Neurospora crassa Sorting nexin-41 (vsp-6)

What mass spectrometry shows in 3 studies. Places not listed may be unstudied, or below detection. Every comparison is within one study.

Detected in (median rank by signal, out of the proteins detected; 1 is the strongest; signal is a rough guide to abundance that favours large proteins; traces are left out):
conidia | rank 1100 of 3600 (1 study)
mycelium | rank 1400 of 3600 (1 study)
cultured cells | rank 1600 of 3200 (2 studies, 1600 to 1700)